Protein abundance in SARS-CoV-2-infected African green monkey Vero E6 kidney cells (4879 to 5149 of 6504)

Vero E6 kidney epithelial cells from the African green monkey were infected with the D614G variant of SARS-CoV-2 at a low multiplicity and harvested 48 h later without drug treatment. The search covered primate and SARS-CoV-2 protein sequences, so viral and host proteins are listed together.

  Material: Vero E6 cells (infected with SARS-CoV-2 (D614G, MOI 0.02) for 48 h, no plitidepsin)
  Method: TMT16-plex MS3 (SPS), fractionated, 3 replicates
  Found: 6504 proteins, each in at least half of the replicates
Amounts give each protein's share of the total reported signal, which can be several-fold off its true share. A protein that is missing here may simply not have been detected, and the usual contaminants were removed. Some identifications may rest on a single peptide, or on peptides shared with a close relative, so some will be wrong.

  AUH, Methylglutaconyl-CoA hydratase, mitochondrial — 13 ppm
  CTTNBP2, Cortactin-binding protein 2 from Chlorocebus sabaeus — 13 ppm
  TOR1A, Torsin-1A from Macaca fascicularis — 13 ppm
  MICU2, Calcium uptake protein 2, mitochondrial — 13 ppm
  CEP192, Centrosomal protein of 192 kDa — 13 ppm
  RNF11, RING finger protein 11 — 13 ppm
  ENOSF1, Mitochondrial enolase superfamily member 1 from Pongo abelii — 13 ppm
  YIF1A, Protein YIF1A — 13 ppm
  KIAA2013, Uncharacterized protein KIAA2013 — 13 ppm
  TPRG1L, Tumor protein p63-regulated gene 1-like protein — 13 ppm
  MTFP1, Mitochondrial fission process protein 1 — 13 ppm
  CNKSR2, Connector enhancer of kinase suppressor of ras 2 — 13 ppm
  PRDX6, Peroxiredoxin-6 from Macaca fascicularis — 13 ppm
  CASC3, Protein CASC3 — 13 ppm
  HMGA1, High mobility group protein HMG-I/HMG-Y — 13 ppm
  UBIAD1, UbiA prenyltransferase domain-containing protein 1 — 13 ppm
  MIEF1, Mitochondrial dynamics protein MIEF1 — 13 ppm
  MCF2L, Guanine nucleotide exchange factor DBS — 13 ppm
  CCDC8, Coiled-coil domain-containing protein 8 — 13 ppm
  RECQL4, ATP-dependent DNA helicase Q4 — 13 ppm
  VIM, Vimentin from Chlorocebus sabaeus — 13 ppm
  ARHGEF17, Rho guanine nucleotide exchange factor 17 — 13 ppm
  COMT, Catechol O-methyltransferase — 13 ppm
  RFXAP, Regulatory factor X-associated protein — 13 ppm
  SCAF1, Splicing factor, arginine/serine-rich 19 — 13 ppm
  SAP30, Histone deacetylase complex subunit SAP30 — 13 ppm
  MAP7, Ensconsin — 13 ppm
  ELAC1, Zinc phosphodiesterase ELAC protein 1 — 13 ppm
  S100A9, Protein S100-A9 — 13 ppm
  ARHGEF10L, Rho guanine nucleotide exchange factor 10-like protein — 13 ppm
  CLGN, Calmegin — 13 ppm
  DNM1, Dynamin-1 — 13 ppm
  ADAMTS1, A disintegrin and metalloproteinase with thrombospondin motifs 1 — 13 ppm
  DOP1A, Protein DOP1A — 13 ppm
  HMGCL, Hydroxymethylglutaryl-CoA lyase, mitochondrial from Macaca fascicularis — 13 ppm
  ALKBH8, tRNA (carboxymethyluridine(34)-5-O)-methyltransferase ALKBH8 — 13 ppm
  USP11, Ubiquitin carboxyl-terminal hydrolase 11 — 13 ppm
  A8MWL6, Putative synaptogyrin-2 like protein — 13 ppm
  LRRC20, Leucine-rich repeat-containing protein 20 — 13 ppm
  TTC9C, Tetratricopeptide repeat protein 9C — 13 ppm
  ZNF451, E3 SUMO-protein ligase ZNF451 — 13 ppm
  DPY19L4, Probable C-mannosyltransferase DPY19L4 — 13 ppm
  ZNF608, Zinc finger protein 608 — 13 ppm
  FBXL6, F-box/LRR-repeat protein 6 — 13 ppm
  TNIP1, TNFAIP3-interacting protein 1 — 13 ppm
  CPT2, Carnitine O-palmitoyltransferase 2, mitochondrial — 13 ppm
  ZEB1, Zinc finger E-box-binding homeobox 1 — 13 ppm
  POLR1D, DNA-directed RNA polymerases I and III subunit RPAC2 — 13 ppm
  JMY, Junction-mediating and -regulatory protein — 13 ppm
  GNA12, Guanine nucleotide-binding protein subunit alpha-12 — 13 ppm
  ELL, RNA polymerase II elongation factor ELL — 13 ppm
  ARHGAP21, Rho GTPase-activating protein 21 — 13 ppm
  RBBP9, Serine hydrolase RBBP9 — 13 ppm
  KDM6A, Lysine-specific demethylase 6A — 13 ppm
  PIAS2, E3 SUMO-protein ligase PIAS2 — 13 ppm
  BBS7, BBSome complex member BBS7 — 13 ppm
  TBC1D22B, TBC1 domain family member 22B — 13 ppm
  EZH2, Histone-lysine N-methyltransferase EZH2 — 13 ppm
  PPT1, Palmitoyl-protein thioesterase 1 — 13 ppm
  DPH2, 2-(3-amino-3-carboxypropyl)histidine synthase subunit 2 — 13 ppm
  NOCT, Nocturnin — 13 ppm
  SEMA3B, Semaphorin-3B — 13 ppm
  SNRPF, Small nuclear ribonucleoprotein F — 13 ppm
  SLC2A8, Solute carrier family 2, facilitated glucose transporter member 8 — 13 ppm
  GPT2, Alanine aminotransferase 2 — 13 ppm
  IFT70A, Intraflagellar transport protein 70A — 13 ppm
  VRK3, Serine/threonine-protein kinase VRK3 — 13 ppm
  TMEM260, Protein O-mannosyl-transferase TMEM260 — 13 ppm
  TRIM3, Tripartite motif-containing protein 3 — 13 ppm
  RRP8, Ribosomal RNA-processing protein 8 — 13 ppm
  MTR, Methionine synthase — 13 ppm
  EYA3, Protein phosphatase EYA3 — 13 ppm
  ULK1, Serine/threonine-protein kinase ULK1 — 13 ppm
  TAOK2, Serine/threonine-protein kinase TAO2 — 13 ppm
  LIG4, DNA ligase 4 — 13 ppm
  DNA2, DNA replication ATP-dependent helicase/nuclease DNA2 — 13 ppm
  PDE6D, Retinal rod rhodopsin-sensitive cGMP 3',5'-cyclic phosphodiesterase subunit delta — 13 ppm
  SPC25, Kinetochore protein Spc25 — 13 ppm
  SDSL, Serine dehydratase-like — 13 ppm
  FABP4, Fatty acid-binding protein, adipocyte — 13 ppm
  DPY30, Protein dpy-30 homolog — 13 ppm
  GRAMD1A, Protein Aster-A — 12 ppm
  DNMBP, Dynamin-binding protein — 12 ppm
  ZFYVE19, Abscission/NoCut checkpoint regulator — 12 ppm
  CENPM, Centromere protein M — 12 ppm
  CADPS2, Calcium-dependent secretion activator 2 — 12 ppm
  NEK6, Serine/threonine-protein kinase Nek6 — 12 ppm
  C4B/C4A, Complement C4-B — 12 ppm
  DUSP23, Dual specificity protein phosphatase 23 — 12 ppm
  ITIH3, Inter-alpha-trypsin inhibitor heavy chain H3 from Pongo abelii — 12 ppm
  ATG2A, Autophagy-related protein 2 homolog A — 12 ppm
  PHAF1, Phagosome assembly factor 1 — 12 ppm
  AP4M1, AP-4 complex subunit mu-1 — 12 ppm
  ATG13, Autophagy-related protein 13 — 12 ppm
  DPY19L1, Protein C-mannosyl-transferase DPY19L1 — 12 ppm
  MRPS11, Small ribosomal subunit protein uS11m — 12 ppm
  COX7A2L, Cytochrome c oxidase subunit 7A2-like, mitochondrial — 12 ppm
  CNNM2, Metal transporter CNNM2 — 12 ppm
  PTCD1, Pentatricopeptide repeat-containing protein 1, mitochondrial from Pongo abelii — 12 ppm
  TPD52L2, Tumor protein D54 — 12 ppm
  ADNP2, Activity-dependent neuroprotector homeobox protein 2 — 12 ppm
  TTF1, Transcription termination factor 1 — 12 ppm
  TWSG1, Twisted gastrulation protein homolog 1 — 12 ppm
  RSRC2, Arginine/serine-rich coiled-coil protein 2 — 12 ppm
  PRDX6, Peroxiredoxin-6 — 12 ppm
  TMEM11, Transmembrane protein 11, mitochondrial — 12 ppm
  DOHH, Deoxyhypusine hydroxylase — 12 ppm
  KHK, Ketohexokinase — 12 ppm
  B3GALT6, Beta-1,3-galactosyltransferase 6 — 12 ppm
  TTC7A, Tetratricopeptide repeat protein 7A — 12 ppm
  ISCA1, Iron-sulfur cluster assembly 1 homolog, mitochondrial — 12 ppm
  MOCOS, Molybdenum cofactor sulfurase — 12 ppm
  NEMP1, Nuclear envelope integral membrane protein 1 — 12 ppm
  USF2, Upstream stimulatory factor 2 — 12 ppm
  FMO1, Flavin-containing monooxygenase 1 — 12 ppm
  TIMP2, Metalloproteinase inhibitor 2 — 12 ppm
  OCLN, Occludin from Pongo abelii — 12 ppm
  SEC23A, Protein transport protein Sec23A — 12 ppm
  CYLD, Ubiquitin carboxyl-terminal hydrolase CYLD — 12 ppm
  DYNLT3, Dynein light chain Tctex-type 3 — 12 ppm
  AQP1, Aquaporin-1 from Pongo abelii — 12 ppm
  CABIN1, Calcineurin-binding protein cabin-1 — 12 ppm
  PGM2L1, Glucose 1,6-bisphosphate synthase from Pongo abelii — 12 ppm
  SPATS2, Spermatogenesis-associated serine-rich protein 2 — 12 ppm
  INPP5F, Phosphatidylinositide phosphatase SAC2 — 12 ppm
  CAMLG, Guided entry of tail-anchored proteins factor CAMLG — 12 ppm
  FLCN, Folliculin — 12 ppm
  ROGDI, Protein rogdi homolog — 12 ppm
  NDUFA8, NADH dehydrogenase [ubiquinone] 1 alpha subcomplex subunit 8 from Gorilla gorilla — 12 ppm
  MMP14, Matrix metalloproteinase-14 — 12 ppm
  PIAS4, E3 SUMO-protein ligase PIAS4 — 12 ppm
  AMACR, Alpha-methylacyl-CoA racemase — 12 ppm
  FAM83B, Protein FAM83B — 12 ppm
  VPS26C, Vacuolar protein sorting-associated protein 26C — 12 ppm
  SMYD2, N-lysine methyltransferase SMYD2 — 12 ppm
  UPF3B, Regulator of nonsense transcripts 3B — 12 ppm
  GSPT2, Eukaryotic peptide chain release factor GTP-binding subunit ERF3B — 12 ppm
  ITGB5, Integrin beta-5 from Papio cynocephalus — 12 ppm
  MED17, Mediator of RNA polymerase II transcription subunit 17 — 12 ppm
  RSPRY1, RING finger and SPRY domain-containing protein 1 from Pongo abelii — 12 ppm
  SMYD3, Histone-lysine N-methyltransferase SMYD3 — 12 ppm
  SNX16, Sorting nexin-16 — 12 ppm
  UBE2G2, Ubiquitin-conjugating enzyme E2 G2 — 12 ppm
  RXRB, Retinoic acid receptor RXR-beta — 12 ppm
  RASSF7, Ras association domain-containing protein 7 — 12 ppm
  ANKRD49, Ankyrin repeat domain-containing protein 49 — 12 ppm
  RAB20, Ras-related protein Rab-20 — 12 ppm
  AFG2B, ATPase family gene 2 protein homolog B — 12 ppm
  STK32C, Serine/threonine-protein kinase 32C — 12 ppm
  QRSL1, Glutamyl-tRNA(Gln) amidotransferase subunit A, mitochondrial from Macaca fascicularis — 12 ppm
  CD47, Leukocyte surface antigen CD47 — 12 ppm
  HMCES, Abasic site processing protein HMCES — 12 ppm
  TMEM63A, Mechanosensitive cation channel TMEM63A — 12 ppm
  ZNF581, Zinc finger protein 581 — 12 ppm
  SREBF1, Sterol regulatory element-binding protein 1 — 12 ppm
  MEX3D, RNA-binding protein MEX3D — 12 ppm
  CD59, CD59 glycoprotein from Chlorocebus sabaeus — 12 ppm
  MAP1A, Microtubule-associated protein 1A — 12 ppm
  ADCY6, Adenylate cyclase type 6 — 12 ppm
  RC3H2, Roquin-2 — 12 ppm
  SYTL4, Synaptotagmin-like protein 4 — 12 ppm
  GLE1, mRNA export factor GLE1 from Pongo abelii — 12 ppm
  NBN, Nibrin — 12 ppm
  PLSCR1, Phospholipid scramblase 1 — 12 ppm
  TTC13, Tetratricopeptide repeat protein 13 — 12 ppm
  SRA1, Steroid receptor RNA activator 1 — 12 ppm
  GSDMD, Gasdermin-D — 12 ppm
  POLR3H, DNA-directed RNA polymerase III subunit RPC8 — 12 ppm
  EMSY, BRCA2-interacting transcriptional repressor EMSY — 12 ppm
  SINHCAF, SIN3-HDAC complex-associated factor — 12 ppm
  PSMG1, Proteasome assembly chaperone 1 from Papio anubis — 12 ppm
  SKA3, Spindle and kinetochore-associated protein 3 — 12 ppm
  HMG20B, SWI/SNF-related matrix-associated actin-dependent regulator of chromatin subfamily E member 1-related — 12 ppm
  HEBP1, Heme-binding protein 1 — 12 ppm
  ZMIZ1, Zinc finger MIZ domain-containing protein 1 — 11 ppm
  SLC35E1, Solute carrier family 35 member E1 — 11 ppm
  ATP10D, Phospholipid-transporting ATPase VD — 11 ppm
  SLC25A20, Mitochondrial carnitine/acylcarnitine carrier protein — 11 ppm
  DLGAP5, Disks large-associated protein 5 — 11 ppm
  AKT1S1, Proline-rich AKT1 substrate 1 — 11 ppm
  HID1, Protein HID1 — 11 ppm
  KDM4B, Lysine-specific demethylase 4B — 11 ppm
  RASGRP3, Ras guanyl-releasing protein 3 — 11 ppm
  CCNB2, G2/mitotic-specific cyclin-B2 from Macaca fascicularis — 11 ppm
  GCSH, Glycine cleavage system H protein, mitochondrial — 11 ppm
  SNX15, Sorting nexin-15 — 11 ppm
  AGFG2, Arf-GAP domain and FG repeat-containing protein 2 — 11 ppm
  ALAS1, 5-aminolevulinate synthase, non-specific, mitochondrial — 11 ppm
  SDE2, Splicing regulator SDE2 — 11 ppm
  MAFK, Transcription factor MafK — 11 ppm
  NSRP1, Nuclear speckle splicing regulatory protein 1 — 11 ppm
  SMPD2, Sphingomyelin phosphodiesterase 2 — 11 ppm
  TCF25, Ribosome quality control complex subunit TCF25 — 11 ppm
  MORF4L1, Mortality factor 4-like protein 1 from Pongo abelii — 11 ppm
  PRAF2, PRA1 family protein 2 — 11 ppm
  UBE2D1/UBE2D4, Ubiquitin-conjugating enzyme E2 D1 — 11 ppm
  ATE1, Arginyl-tRNA--protein transferase 1 — 11 ppm
  CAP1, Adenylyl cyclase-associated protein 1 from Macaca fascicularis — 11 ppm
  GID8, Glucose-induced degradation protein 8 homolog — 11 ppm
  SKA2, SKA complex subunit 2 from Macaca fascicularis — 11 ppm
  OGDHL, 2-oxoglutarate dehydrogenase-like, mitochondrial — 11 ppm
  GOLGA7, Golgin subfamily A member 7 — 11 ppm
  GLIPR2, Golgi-associated plant pathogenesis-related protein 1 — 11 ppm
  RAB4B, Ras-related protein Rab-4B — 11 ppm
  GPR107, Protein GPR107 — 11 ppm
  ZNHIT6, Box C/D snoRNA protein 1 — 11 ppm
  DHRS7, Dehydrogenase/reductase SDR family member 7 — 11 ppm
  YIPF3, Protein YIPF3 — 11 ppm
  TMX4, Thioredoxin-related transmembrane protein 4 — 11 ppm
  PRKD3, Serine/threonine-protein kinase D3 — 11 ppm
  ZYG11B, Protein zyg-11 homolog B — 11 ppm
  ARMC6, Armadillo repeat-containing protein 6 — 11 ppm
  TEX264, Testis-expressed protein 264 — 11 ppm
  ABHD17B, Alpha/beta hydrolase domain-containing protein 17B — 11 ppm
  SUFU, Suppressor of fused homolog — 11 ppm
  PTPRA, Receptor-type tyrosine-protein phosphatase alpha — 11 ppm
  NABP2, SOSS complex subunit B1 — 11 ppm
  GALNT4, Polypeptide N-acetylgalactosaminyltransferase 4 — 11 ppm
  N4BP2, NEDD4-binding protein 2 — 11 ppm
  RHPN2P1, Putative rhophilin-2-like protein RHPN2P1 — 11 ppm
  SRBD1, S1 RNA-binding domain-containing protein 1 — 11 ppm
  LRP8, Low-density lipoprotein receptor-related protein 8 — 11 ppm
  NSMCE4A, Non-structural maintenance of chromosomes element 4 homolog A — 11 ppm
  GEM, GTP-binding protein GEM — 11 ppm
  TUBGCP5, Gamma-tubulin complex component 5 — 11 ppm
  TBPL1, TATA box-binding protein-like 1 — 11 ppm
  TRADD, Tumor necrosis factor receptor type 1-associated DEATH domain protein — 11 ppm
  WDCP, WD repeat and coiled-coil-containing protein — 11 ppm
  BAK1, Bcl-2 homologous antagonist/killer — 11 ppm
  CAV2, Caveolin-2 from Chlorocebus sabaeus — 11 ppm
  TAP2, Antigen peptide transporter 2 — 11 ppm
  DTX3L, E3 ubiquitin-protein ligase DTX3L — 11 ppm
  CNOT6, CCR4-NOT transcription complex subunit 6 — 11 ppm
  RAB27A, Ras-related protein Rab-27A — 11 ppm
  STXBP6, Syntaxin-binding protein 6 — 11 ppm
  PRKACB, cAMP-dependent protein kinase catalytic subunit beta — 11 ppm
  CLCN7, H(+)/Cl(-) exchange transporter 7 — 11 ppm
  PIGN, GPI ethanolamine phosphate transferase 1 — 11 ppm
  VWA1, von Willebrand factor A domain-containing protein 1 — 11 ppm
  FAAP100, Fanconi anemia core complex-associated protein 100 — 11 ppm
  DNAJB4, DnaJ homolog subfamily B member 4 — 11 ppm
  TMEM259, Membralin — 11 ppm
  VPS72, Vacuolar protein sorting-associated protein 72 homolog — 11 ppm
  ODF2, Outer dense fiber protein 2 — 11 ppm
  CTIF, CBP80/20-dependent translation initiation factor — 11 ppm
  RPS19BP1, Active regulator of SIRT1 — 11 ppm
  TPCN1, Two pore channel protein 1 — 11 ppm
  MLLT6, Protein AF-17 — 11 ppm
  TMEM9, Proton-transporting V-type ATPase complex assembly regulator TMEM9 — 11 ppm
  SLC20A1, Sodium-dependent phosphate transporter 1 — 11 ppm
  DPM3, Dolichol-phosphate mannosyltransferase subunit 3 — 11 ppm
  ACADM, Medium-chain specific acyl-CoA dehydrogenase, mitochondrial from Macaca fascicularis — 11 ppm
  FSAF1, 40S small subunit processome assembly factor 1 — 11 ppm
  ACSF2, Medium-chain acyl-CoA ligase ACSF2, mitochondrial from Macaca fascicularis — 11 ppm
  AFAP1L1, Actin filament-associated protein 1-like 1 — 11 ppm
  TRPM4, Transient receptor potential cation channel subfamily M member 4 — 11 ppm
  SPINT2, Kunitz-type protease inhibitor 2 — 11 ppm
  SH2D4A, SH2 domain-containing protein 4A — 11 ppm
  PLEKHG4, Puratrophin-1 — 11 ppm
  GDF15, Growth/differentiation factor 15 — 11 ppm
  DTD1, D-aminoacyl-tRNA deacylase 1 — 11 ppm
  THAP12, 52 kDa repressor of the inhibitor of the protein kinase — 11 ppm
  GALNS, N-acetylgalactosamine-6-sulfatase — 11 ppm
  PTMA, Prothymosin alpha — 11 ppm
  QPCTL, Glutaminyl-peptide cyclotransferase-like protein — 11 ppm
  PIGB, GPI alpha-1,2-mannosyltransferase 3 — 11 ppm
  HAUS8, HAUS augmin-like complex subunit 8 — 11 ppm
  OSBPL5, Oxysterol-binding protein-related protein 5 — 11 ppm
  ECI2, Enoyl-CoA delta isomerase 2 — 11 ppm
  DPH1, 2-(3-amino-3-carboxypropyl)histidine synthase subunit 1 — 11 ppm
  CDK5RAP2, CDK5 regulatory subunit-associated protein 2 — 11 ppm